Adgra3 – Adhesion G protein-coupled receptor A3, Mus musculus

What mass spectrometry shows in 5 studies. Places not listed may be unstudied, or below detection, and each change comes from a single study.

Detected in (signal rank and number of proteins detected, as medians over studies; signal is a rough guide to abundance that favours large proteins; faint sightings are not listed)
anterior presomitic mesoderm [no. 3500 of 7500 (1 study)]
posterior presomitic mesoderm [no. 3500 of 7400 (1 study)]
somites [no. 3800 of 7500 (1 study)]
kidney glomerulus [no. 5700 of 8800 (1 study)]

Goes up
wild-type Citrobacter rodentium infection vs uninfected, in intestinal epithelial cells isolated from the colon of mice: 1.3× (n=2)
tirapazamine-resistant subline (kept in 5 µM tirapazamine) vs parental line, in mouse MH22a hepatoma cells: 1.5× (n=3)

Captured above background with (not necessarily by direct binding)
PSD95 intrabody-TurboID vs control TurboID, AppNL-G-F mice, 6 months, in biotinylated proteins captured from hippocampal CA1 pyramidal neurons of mice: quantified only in APP 6m PSD95 (n=4)
PSD95-TurboID in stratum oriens vs control TurboID, in biotinylated proteins captured from hippocampal CA1 of mice: quantified only in Stratum oriens (n=4)
PSD95-TurboID in stratum radiatum vs control TurboID, in biotinylated proteins captured from hippocampal CA1 of mice: quantified only in Stratum radiatum (n=4)
PSD95 intrabody-TurboID vs control TurboID, in biotinylated proteins captured from hippocampal CA1 pyramidal neurons of mice: quantified only in PSD95-TurboID (n=4)

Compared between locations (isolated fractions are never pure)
somites vs anterior PSM at timepoint 2, in Mus musculus: 1.7× lower (n=4)